== Sus scrofa TNNI2 Troponin I, cardiac muscle ==

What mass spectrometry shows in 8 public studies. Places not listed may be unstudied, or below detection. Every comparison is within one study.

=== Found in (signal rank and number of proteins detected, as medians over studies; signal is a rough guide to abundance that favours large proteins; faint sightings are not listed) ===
- fermented sausage (Sus scrofa with Lactococcus lactis) | #25 of 1900 (1 study)
- longissimus dorsi muscle | #53 of 5100 (1 study)
- skeletal muscle | #24 of 780 (1 study)
- skeletal muscle | #48 of 1900 (2 studies, 43 to 52)
- vocal fold | #200 of 1600 (1 study)

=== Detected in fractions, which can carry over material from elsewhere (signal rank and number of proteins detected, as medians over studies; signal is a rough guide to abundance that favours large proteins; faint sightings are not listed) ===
- meat exudate, peptides below 10 kDa | #16 of 99 (1 study)

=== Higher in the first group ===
- 6 months vs 0 months old, large-body Lijiang pigs — longissimus dorsi muscle of large-body Lijiang pigs — 6.5x (n=3)
- 6 months vs 0 months old, small-body Lijiang pigs — longissimus dorsi muscle of small-body Lijiang pigs — 4.4x (n=3)

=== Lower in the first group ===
- abdominal sepsis with early APRV vs sham laparotomy — blood plasma of female Yorkshire pigs depleted of abundant proteins, 36 h into the experiment — 3.1x (n=4)
- storage at 10 C for 72 hours vs fresh — exudate from pork longissimus lumborum muscle, peptides below 10 kDa — 4.3x (n=3)
- storage at 25 C for 15 hours vs fresh — exudate from pork longissimus lumborum muscle, peptides below 10 kDa — 8.5x (n=3)